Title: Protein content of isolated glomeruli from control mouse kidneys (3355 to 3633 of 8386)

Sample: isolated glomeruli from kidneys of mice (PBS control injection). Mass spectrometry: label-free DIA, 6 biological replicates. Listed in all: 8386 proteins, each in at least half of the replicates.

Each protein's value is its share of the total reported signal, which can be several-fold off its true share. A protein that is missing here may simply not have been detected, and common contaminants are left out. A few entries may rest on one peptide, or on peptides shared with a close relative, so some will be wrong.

Rank	Gene	Protein	Amount (ppm)	Seen in
3355	Mrpl30	Large ribosomal subunit protein uL30m	21	6/6
3356	Loxl2	Lysyl oxidase homolog 2	21	6/6
3357	Nutf2	Nuclear transport factor 2	21	6/6
3358	Anapc1	Anaphase-promoting complex subunit 1	21	6/6
3359	Plekhf2	Pleckstrin homology domain-containing family F member 2	21	6/6
3360	Gmpr	GMP reductase 1	21	6/6
3361	Plod2	Procollagen-lysine,2-oxoglutarate 5-dioxygenase 2	21	6/6
3362	Tex264	Testis-expressed protein 264 homolog	21	6/6
3363	Plekhf1	Pleckstrin homology domain-containing family F member 1	21	6/6
3364	Mcur1	Mitochondrial calcium uniporter regulator 1	21	6/6
3365	Abhd3	Phospholipase ABHD3	21	6/6
3366	Prkd2	Serine/threonine-protein kinase D2	21	6/6
3367	Wdr33	pre-mRNA 3' end processing protein WDR33	21	6/6
3368	Leo1	RNA polymerase-associated protein LEO1	21	6/6
3369	Trappc2l	Trafficking protein particle complex subunit 2-like protein	21	6/6
3370	Ankhd1	ANK_REP_REGION domain-containing protein	21	6/6
3371	Ptpn9	Tyrosine-protein phosphatase non-receptor type 9	21	6/6
3372	Itpripl1	Inositol 1,4,5-trisphosphate receptor-interacting protein-like 1	21	6/6
3373	Psmd6	26S proteasome non-ATPase regulatory subunit 6	21	6/6
3374	Cdkn2aip	CDKN2A-interacting protein	21	6/6
3375	Mrpl16	Large ribosomal subunit protein uL16m	21	6/6
3376	Nvl	Nuclear valosin-containing protein-like	21	6/6
3377	Lig3	DNA ligase 3	21	6/6
3378	Mcc	Mutated in colorectal cancers	21	6/6
3379	Lzts3	Leucine zipper putative tumor suppressor 3	21	6/6
3380	Gnl1	Guanine nucleotide-binding protein-like 1	21	6/6
3381	Myct1	Myc target protein 1	21	6/6
3382	Usp14	Ubiquitin carboxyl-terminal hydrolase 14	21	6/6
3383	Lpl	Lipoprotein lipase	21	6/6
3384	Polr2d	DNA-directed RNA polymerase II subunit RPB4	21	6/6
3385	Rigi	Antiviral innate immune response receptor RIG-I	21	6/6
3386	F8a1	40-kDa huntingtin-associated protein	21	6/6
3387	Aldh16a1	Aldehyde dehydrogenase family 16 member A1	21	6/6
3388	Polr1c	DNA-directed RNA polymerases I and III subunit RPAC1	21	6/6
3389	Mpv17	Mitochondrial inner membrane protein Mpv17	21	6/6
3390	Rbm5	RNA-binding protein 5	21	6/6
3391	Igkv8-28	Ig-like domain-containing protein	21	6/6
3392	Casr	Extracellular calcium-sensing receptor	21	6/6
3393	Shroom4	Protein Shroom4	21	6/6
3394	Coq10a	Polyketide_cyc domain-containing protein	21	6/6
3395	Erlec1	Endoplasmic reticulum lectin 1	21	6/6
3396	Arhgap5	Rho GTPase-activating protein 5	21	6/6
3397	P2rx7	P2X purinoceptor 7	21	6/6
3398	Stx17	Syntaxin-17	21	6/6
3399	Tpmt	Thiopurine S-methyltransferase	21	6/6
3400	Camk2a	Calcium/calmodulin-dependent protein kinase type II subunit alpha	20	6/6
3401	Trip12	E3 ubiquitin-protein ligase TRIP12	20	6/6
3402	Nhlrc3	NHL repeat-containing protein 3	20	6/6
3403	Zhx2	Zinc fingers and homeoboxes protein 2	20	6/6
3404	Becn1	Beclin-1	20	6/6
3405	Nup54	Nuclear pore complex protein Nup54	20	6/6
3406	Dnttip2	Deoxynucleotidyltransferase terminal-interacting protein 2	20	6/6
3407	Serhl	Serine hydrolase-like protein	20	6/6
3408	Tmf1	TATA element modulatory factor	20	6/6
3409	Rhbdf1	Inactive rhomboid protein 1	20	6/6
3410	Ptpa	Serine/threonine-protein phosphatase 2A activator	20	6/6
3411	Gtf3c3	General transcription factor IIIC, polypeptide 3	20	6/6
3412	Tnpo1	Transportin-1	20	6/6
3413	Ubl4a	Ubiquitin-like protein 4A	20	6/6
3414	Washc3	WASH complex subunit 3	20	6/6
3415	Dhx38	RNA helicase	20	6/6
3416	Eef1a2	Elongation factor 1-alpha 2	20	6/6
3417	Nemf	Ribosome quality control complex subunit NEMF	20	6/6
3418	Tomm22	Mitochondrial import receptor subunit TOM22 homolog	20	6/6
3419	Sympk	Symplekin	20	6/6
3420	Fam3a	Protein FAM3A	20	6/6
3421	Map7d1	MAP7 domain-containing protein 1	20	6/6
3422	Fzd2	Frizzled-2	20	6/6
3423	Adamts10	A disintegrin and metalloproteinase with thrombospondin motifs 10	20	6/6
3424	P2rx1	P2X purinoceptor 1	20	6/6
3425	Vnn1	Pantetheinase	20	6/6
3426	Map2k1	Dual specificity mitogen-activated protein kinase kinase 1	20	6/6
3427	Arid1b	AT-rich interactive domain-containing protein 1B	20	6/6
3428	Akap8l	A-kinase anchor protein 8-like	20	6/6
3429	Cc2d1b	Coiled-coil and C2 domain-containing protein 1B	20	6/6
3430	Odf2	Outer dense fiber protein 2	20	6/6
3431	Ppp1r2	Protein phosphatase inhibitor 2	20	6/6
3432	Nf2	Merlin	20	6/6
3433	Eny2	Transcription and mRNA export factor ENY2	20	6/6
3434	Scamp2	Secretory carrier-associated membrane protein 2	20	6/6
3435	Zc2hc1a	Zinc finger C2HC domain-containing protein 1A	20	6/6
3436	Mfn1	Mitofusin-1	20	6/6
3437	Prr14	Proline-rich protein 14	20	6/6
3438	Slc67a1	Solute carrier family 22 member 18	20	6/6
3439	Tprkb	EKC/KEOPS complex subunit Tprkb	20	6/6
3440	Rufy3	Protein RUFY3	20	6/6
3441	Acot12	Acetyl-coenzyme A thioesterase	20	6/6
3442	Fas	Tumor necrosis factor receptor superfamily member 6	20	6/6
3443	Cops7a	COP9 signalosome complex subunit 7a	20	6/6
3444	Tlr9	Toll-like receptor 9	20	6/6
3445	Pth1r	Parathyroid hormone/parathyroid hormone-related peptide receptor	20	6/6
3446	Prkacb	cAMP-dependent protein kinase catalytic subunit beta	20	6/6
3447	Dcakd	Dephospho-CoA kinase domain-containing protein	20	6/6
3448	Cdk4	Cyclin-dependent kinase 4	20	6/6
3449	MGI:1913624	UPF0449 protein C19orf25 homolog	20	6/6
3450	Lzts2	Leucine zipper putative tumor suppressor 2	20	6/6
3451	Slc25a16	Solute carrier family 25 member 16	20	6/6
3452	Itpr2	Inositol 1,4,5-trisphosphate-gated calcium channel ITPR2	20	6/6
3453	Spryd4	SPRY domain-containing protein 4	20	6/6
3454	Mecom	Histone-lysine N-methyltransferase MECOM	20	6/6
3455	Ftsj3	pre-rRNA 2'-O-ribose RNA methyltransferase FTSJ3	20	6/6
3456	Cpsf4	Cleavage and polyadenylation specificity factor subunit 4	20	6/6
3457	Xrcc6	X-ray repair cross-complementing protein 6	20	6/6
3458	Tut7	Terminal uridylyltransferase 7	20	6/6
3459	Psmd3	26S proteasome non-ATPase regulatory subunit 3	20	6/6
3460	Hmbox1	Homeobox-containing protein 1	20	6/6
3461	Cdh13	Cadherin-13	20	6/6
3462	Atp9b	Probable phospholipid-transporting ATPase IIB	20	6/6
3463	Meis2	Homeobox protein Meis2	20	6/6
3464	Ndufab1	Acyl carrier protein, mitochondrial	20	6/6
3465	Slc51b	Organic solute transporter subunit beta	20	6/6
3466	Bag3	BAG family molecular chaperone regulator 3	20	6/6
3467	Nudt2	Bis(5'-nucleosyl)-tetraphosphatase [asymmetrical]	20	6/6
3468	Pdlim3	PDZ and LIM domain protein 3	20	6/6
3469	Ablim3	Actin-binding LIM protein 3	20	6/6
3470	Inmt	Indolethylamine N-methyltransferase	20	6/6
3471	Nrf1	Nuclear respiratory factor 1	20	6/6
3472	Tle3	Transducin-like enhancer protein 3	20	6/6
3473	Reep3	Receptor expression-enhancing protein 3	20	6/6
3474	Slc6a19	Sodium-dependent neutral amino acid transporter B(0)AT1	20	6/6
3475	Gm10358	Glyceraldehyde-3-phosphate dehydrogenase	20	5/6
3476	Selenoo	Protein adenylyltransferase SelO, mitochondrial	20	6/6
3477	Postn	Periostin	20	6/6
3478	Ggact	Gamma-glutamylaminecyclotransferase	20	6/6
3479	Phldb1	Pleckstrin homology-like domain family B member 1	20	6/6
3480	Prorsd1	Prolyl-tRNA synthetase associated domain-containing protein 1	20	6/6
3481	Rragd	Ras-related GTP-binding protein D	20	6/6
3482	Aip	AH receptor-interacting protein	20	6/6
3483	Nup85	Nuclear pore complex protein Nup85	20	6/6
3484	Rab12	Ras-related protein Rab-12	20	6/6
3485	Ace2	Angiotensin-converting enzyme 2	20	6/6
3486	Smarcd3	SWI/SNF-related matrix-associated actin-dependent regulator of chromatin subfamily D member 3	20	6/6
3487	Sart3	Spliceosome associated factor 3, U4/U6 recycling protein	20	6/6
3488	Ncbp3	Nuclear cap-binding protein subunit 3	20	6/6
3489	Gigyf1	GRB10-interacting GYF protein 1	20	6/6
3490	Igkv6-15	Ig-like domain-containing protein	20	6/6
3491	Uba2	SUMO-activating enzyme subunit 2	20	6/6
3492	Arhgef15	Rho guanine nucleotide exchange factor 15	20	6/6
3493	Letmd1	LETM1 domain-containing protein 1	20	6/6
3494	Klc2	Kinesin light chain 2	20	6/6
3495	Akr1c13	Aldo-keto reductase family 1 member C13	20	6/6
3496	FRRS1	Ferric-chelate reductase 1	20	6/6
3497	Cbx8	Chromobox protein homolog 8	20	6/6
3498	Tamalin	General receptor for phosphoinositides 1-associated scaffold protein	20	6/6
3499	Mgat5	Alpha-1,6-mannosylglycoprotein 6-beta-N-acetylglucosaminyltransferase A	20	6/6
3500	Thoc3	THO complex subunit 3	20	6/6
3501	Psme3	Proteasome activator complex subunit 3	20	6/6
3502	Srcin1	SRC kinase signaling inhibitor 1	20	6/6
3503	Pet117	Protein PET117 homolog, mitochondrial	19	6/6
3504	Gsk3a	Glycogen synthase kinase-3 alpha	19	6/6
3505	Myo1a	Unconventional myosin-Ia	19	6/6
3506	Pld1	Phospholipase D1	19	6/6
3507	Tbc1d23	TBC1 domain family member 23	19	6/6
3508	Lamtor3	Ragulator complex protein LAMTOR3	19	6/6
3509	Fndc3b	Fibronectin type III domain-containing protein 3B	19	6/6
3510	Uprt	Uracil phosphoribosyltransferase homolog	19	6/6
3511	Ubqln1	Ubiquilin-1	19	6/6
3512	Smim20	Small integral membrane protein 20	19	6/6
3513	Mpdz	Multiple PDZ domain protein	19	6/6
3514	Dsp	Desmoplakin	19	6/6
3515	Mrps10	Small ribosomal subunit protein uS10m	19	6/6
3516	Ndufaf6	NADH dehydrogenase (ubiquinone) complex I, assembly factor 6	19	6/6
3517	Irf2bp2	Interferon regulatory factor 2-binding protein 2	19	6/6
3518	Ufd1	Ubiquitin recognition factor in ER-associated degradation protein 1	19	6/6
3519	Notch1	Neurogenic locus notch homolog protein 1	19	6/6
3520	Dlc1	Rho GTPase-activating protein 7	19	6/6
3521	Lrrc8c	Volume-regulated anion channel subunit LRRC8C	19	6/6
3522	Igbp1	Immunoglobulin-binding protein 1	19	6/6
3523	Sh3glb2	Endophilin-B2	19	6/6
3524	Col4a4	Collagen alpha-4(IV) chain	19	6/6
3525	Sash1	SAM and SH3 domain-containing protein 1	19	6/6
3526	Hmgb3	High mobility group protein B3	19	6/6
3527	Max	Protein max	19	6/6
3528	Rufy2	RUN and FYVE domain-containing protein 2	19	6/6
3529	C1ra	Complement C1r-A subcomponent	19	6/6
3530	Commd8	COMM domain-containing protein 8	19	6/6
3531	Cstf2t	Cleavage stimulation factor subunit 2 tau variant	19	6/6
3532	Rrs1	Ribosome biogenesis regulatory protein homolog	19	6/6
3533	Supv3l1	ATP-dependent RNA helicase SUPV3L1, mitochondrial	19	6/6
3534	Taf6	Transcription initiation factor TFIID subunit 6	19	6/6
3535	Sae1	SUMO-activating enzyme subunit 1	19	6/6
3536	Syf2	Pre-mRNA-splicing factor SYF2	19	6/6
3537	Ppfibp2	Liprin-beta-2	19	6/6
3538	Iglv1	Ig lambda-1 chain V region	19	6/6
3539	Itfg1	T-cell immunomodulatory protein	19	6/6
3540	Cnot9	CCR4-NOT transcription complex subunit 9	19	6/6
3541	Sfxn5	Sideroflexin-5	19	6/6
3542	Chmp2b	Charged multivesicular body protein 2b	19	6/6
3543	Rbm47	RNA-binding protein 47	19	6/6
3544	Clptm1	Putative lipid scramblase CLPTM1	19	6/6
3545	Cpeb4	Cytoplasmic polyadenylation element-binding protein 4	19	6/6
3546	Scaf11	RING-type domain-containing protein	19	6/6
3547	Acyp2	Acylphosphatase-2	19	6/6
3548	Eif5b	Eukaryotic translation initiation factor 5B	19	6/6
3549	Trappc11	Trafficking protein particle complex subunit 11	19	6/6
3550	Pogz	Pogo transposable element with ZNF domain	19	6/6
3551	Lrrc19	Leucine-rich repeat-containing protein 19	19	6/6
3552	Tacc1	Transforming acidic coiled-coil-containing protein 1	19	6/6
3553	Bnip1	Vesicle transport protein SEC20	19	6/6
3554	Osbpl6	Oxysterol-binding protein-related protein 6	19	6/6
3555	Cstf3	Cleavage stimulation factor subunit 3	19	6/6
3556	Fndc3a	Fibronectin type-III domain-containing protein 3A	19	6/6
3557	Alg5	Dolichyl-phosphate beta-glucosyltransferase	19	6/6
3558	Ripor1	Rho family-interacting cell polarization regulator 1	19	6/6
3559	Dnmt1	DNA (cytosine-5)-methyltransferase 1	19	6/6
3560	Gimap8	GTPase IMAP family member 8	19	6/6
3561	Gclc	Glutamate--cysteine ligase catalytic subunit	19	6/6
3562	Tdrd3	Tudor domain-containing protein 3	19	6/6
3563	Aplp2	Amyloid beta precursor like protein 2	19	6/6
3564	Galk1	Galactokinase	19	6/6
3565	Pnkp	Bifunctional polynucleotide phosphatase/kinase	19	6/6
3566	Hspa13	Heat shock 70 kDa protein 13	19	6/6
3567	Prkcd	Protein kinase C delta type	19	6/6
3568	Dapk3	Death-associated protein kinase 3	19	6/6
3569	Cant1	Soluble calcium-activated nucleotidase 1	19	6/6
3570	Pcolce	Procollagen C-endopeptidase enhancer 1	19	6/6
3571	Galk2	N-acetylgalactosamine kinase	19	6/6
3572	Etaa1	Ewing's tumor-associated antigen 1 homolog	19	6/6
3573	Stard5	StAR-related lipid transfer protein 5	19	6/6
3574	Chmp5	Charged multivesicular body protein 5	19	6/6
3575	Tbc1d9b	TBC1 domain family member 9B	19	6/6
3576	Ngp	Neutrophilic granule protein	19	6/6
3577	Plgrkt	Plasminogen receptor (KT)	19	6/6
3578	Tmbim6	Bax inhibitor 1	19	6/6
3579	Msrb3	Methionine-R-sulfoxide reductase B3, mitochondrial	19	6/6
3580	Rab4a	Ras-related protein Rab-4A	19	6/6
3581	Map1b	Microtubule-associated protein 1B	19	6/6
3582	Stk24	Serine/threonine-protein kinase 24	19	6/6
3583	Map1a	Microtubule-associated protein 1A	19	6/6
3584	Rrp9	U3 small nucleolar RNA-interacting protein 2	19	6/6
3585	Tff1	Trefoil factor 1	19	6/6
3586	Kcnj10	ATP-sensitive inward rectifier potassium channel 10	19	6/6
3587	Rhod	Rho-related GTP-binding protein RhoD	19	6/6
3588	Ca5b	Carbonic anhydrase 5B, mitochondrial	19	6/6
3589	Exoc3l4	Exocyst complex component 3-like protein 4	19	6/6
3590	Gfpt1	Glutamine--fructose-6-phosphate aminotransferase [isomerizing] 1	19	6/6
3591	Rnmt	mRNA cap guanine-N(7) methyltransferase	19	6/6
3592	Scpep1	Retinoid-inducible serine carboxypeptidase	19	6/6
3593	Wdr13	WD repeat-containing protein 13	19	6/6
3594	Lsm2	U6 snRNA-associated Sm-like protein LSm2	19	6/6
3595	Slc4a2	Anion exchange protein 2	19	6/6
3596	Brix1	Ribosome biogenesis protein BRX1 homolog	19	6/6
3597	Nae1	NEDD8-activating enzyme E1 regulatory subunit	19	6/6
3598	Gtf2b	Transcription initiation factor IIB	19	6/6
3599	Trip11	GRIP domain-containing protein	19	6/6
3600	Txlna	Alpha-taxilin	19	6/6
3601	Emc4	ER membrane protein complex subunit 4	19	6/6
3602	Xpo5	Exportin-5	19	6/6
3603	Pgm3	Phosphoacetylglucosamine mutase	19	6/6
3604	Pmm2	Phosphomannomutase 2	19	6/6
3605	Coq8b	Atypical kinase COQ8B, mitochondrial	19	6/6
3606	Derl1	Derlin-1	18	6/6
3607	Ado	2-aminoethanethiol dioxygenase	18	6/6
3608	Cobl	Protein cordon-bleu	18	6/6
3609	Bltp3b	Bridge-like lipid transfer protein family member 3B	18	6/6
3610	Malt1	Mucosa-associated lymphoid tissue lymphoma translocation protein 1 homolog	18	6/6
3611	Ppl	Periplakin	18	6/6
3612	Arhgef11	Rho guanine nucleotide exchange factor (GEF) 11	18	6/6
3613	H2aj	Histone H2A.J	18	6/6
3614	Ints9	Integrator complex subunit 9	18	6/6
3615	MGI:1925771	UPF0461 protein C5orf24 homolog	18	6/6
3616	Gatad2a	Transcriptional repressor p66 alpha	18	6/6
3617	Taf10	Transcription initiation factor TFIID subunit 10	18	6/6
3618	Ubxn6	UBX domain-containing protein 6	18	6/6
3619	Vps51	Vacuolar protein sorting-associated protein 51 homolog	18	6/6
3620	Eif3m	Eukaryotic translation initiation factor 3 subunit M	18	6/6
3621	Mtmr6	Phosphatidylinositol-3,5-bisphosphate 3-phosphatase MTMR6	18	6/6
3622	Cox7a2l	Cytochrome c oxidase subunit 7A2-like, mitochondrial	18	6/6
3623	Rbm27	RNA-binding protein 27	18	6/6
3624	Smad5	Mothers against decapentaplegic homolog 5	18	6/6
3625	Vsig10	V-set and immunoglobulin domain-containing protein 10	18	6/6
3626	Nop16	Nucleolar protein 16	18	6/6
3627	Vcam1	Vascular cell adhesion protein 1	18	6/6
3628	Gm8251	Predicted gene 8251	18	6/6
3629	Ring1	E3 ubiquitin-protein ligase RING1	18	6/6
3630	Taf15	TAF15 RNA polymerase II, TATA box binding protein (TBP)-associated factor	18	6/6
3631	Ikbkb	Inhibitor of nuclear factor kappa-B kinase subunit beta	18	6/6
3632	Stk3	Serine/threonine-protein kinase 3	18	6/6
3633	Selenoh	Selenoprotein H	18	6/6